## Arabidopsis thaliana ILA Protein ILITYHIA [F4I893]

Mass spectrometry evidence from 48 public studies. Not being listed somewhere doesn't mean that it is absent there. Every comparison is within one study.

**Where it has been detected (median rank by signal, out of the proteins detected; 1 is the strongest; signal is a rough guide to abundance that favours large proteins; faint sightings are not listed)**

- leaf epidermis (Arabidopsis thaliana with Fusarium graminearum) — no. 560 of 3600 (1 study)
- leaf epidermis — no. 790 of 3700 (1 study)
- cell suspension culture — no. 1000 of 4800 (1 study)
- root — no. 1200 of 5700 (6 studies, 1000 to 1800)
- whole plant — no. 1200 of 4500 (4 studies, 820 to 1900)
- seedling — no. 1300 of 4300 (15 studies, middle half 1000 to 1800)
- mature pollen — no. 1200 of 3700 (1 study)
- seed — no. 1900 of 7800 (1 study)
- cultured cells — no. 1600 of 5100 (2 studies, 1300 to 1900)
- embryo — no. 1000 of 1900 (1 study)
- leaf — no. 1400 of 3100 (5 studies, 1100 to 1700)
- shoot — no. 1800 of 4400 (5 studies, 1300 to 2200)
- rosette — no. 1800 of 4600 (2 studies, 1800 to 1900)
- dry seed — no. 1600 of 2800 (1 study)

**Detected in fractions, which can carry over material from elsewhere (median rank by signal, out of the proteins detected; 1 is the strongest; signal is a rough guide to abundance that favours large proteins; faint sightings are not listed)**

- cultured cells, clathrin-coated vesicles — no. 250 of 3400 (1 study)
- inflorescence, nuclei-enriched extract — no. 530 of 3200 (1 study)
- seed, monosomes — no. 870 of 6300 (1 study)
- seed, polysomes — no. 1100 of 5300 (1 study)
- root, plasma membrane — no. 1200 of 4800 (1 study)
- cell suspension culture, soluble fraction — no. 1600 of 6000 (1 study)

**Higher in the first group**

- imbibed (48 h) vs freshly harvested seeds, polysomal fraction [seeds of Arabidopsis thaliana accession Col-0]: 4.7-fold (n=3)

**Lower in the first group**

- Cvi-0 vs Col-0, imbibed seeds, polysomal fraction [seeds of Arabidopsis thaliana accession Cvi-0 vs seeds of Arabidopsis thaliana accession Col-0]: 2.7-fold (n=3)
- carbon starvation vs control with carbon [Arabidopsis thaliana Col-0 plants]: 3.8-fold (n=4)
- nitrogen starvation vs control with nitrogen [Arabidopsis thaliana Col-0 plants]: 2-fold (n=4)
- carbon starvation vs control with carbon, in atg5 knockout [Arabidopsis thaliana plants]: 2.3-fold (n=4)
- nitrogen starvation vs control with nitrogen, in atg5 knockout [Arabidopsis thaliana plants]: 2.7-fold (n=4); this study has 4 more such comparisons

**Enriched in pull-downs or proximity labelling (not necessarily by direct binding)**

- YFP-PAD4 pull-down vs YFP alone [GFP-trap pull-downs from rosette leaves of Arabidopsis thaliana 6 h after Pf0-1 avrRps4 infiltration]: 2.1-fold (n=4)
- YFP-RH3 pull-down vs untransformed control, Pst DC3000 hrcC- inoculated [anti-GFP pull-downs from leaves of adult Arabidopsis thaliana plants inoculated with Pseudomonas syringae pv. tomato DC3000 hrcC-]: 3.9-fold (n=3)
- YFP-RH3 pull-down vs untransformed control, Pst DC3000 (HopZ1a) inoculated [anti-GFP pull-downs from leaves of adult Arabidopsis thaliana plants inoculated with Pseudomonas syringae pv. tomato DC3000 (HopZ1a)]: 3.9-fold (n=3)
- TML-GFP pull-down vs Col-0 control pull-down [anti-GFP pull-downs from 5-day-old Arabidopsis thaliana seedlings]: 2.5-fold (n=3)
- TML-AP-2μ-linker-GFP pull-down vs Col-0 control pull-down [anti-GFP pull-downs from 5-day-old Arabidopsis thaliana seedlings]: 2.1-fold (n=3)
- AtMC3-GFP pull-down vs wild-type (no GFP) pull-down, both well-watered [anti-GFP pull-downs from 3-week-old Arabidopsis thaliana plants]: quantified only in MC3-OE control (n=4)
- AtMC3-GFP pull-down vs wild-type (no GFP) pull-down, both after water withdrawal for 5 days [anti-GFP pull-downs from 3-week-old Arabidopsis thaliana plants]: quantified only in MC3-OE drought (n=4)

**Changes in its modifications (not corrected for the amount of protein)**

- S2684 and/or S2687 and/or S2689 phosphorylation (F4I893): phosphite vs phosphate-starved [Arabidopsis thaliana suspension cell cultures]: 3.8-fold lower (n=3)
- S2684 and/or S2687 and/or S2689 phosphorylation (F4I893): phosphate vs phosphite [Arabidopsis thaliana suspension cell cultures]: 7.8-fold higher (n=3)
- S2695 phosphorylation (F4I893): phosphite vs phosphate-starved [Arabidopsis thaliana suspension cell cultures]: 3.8-fold lower (n=3)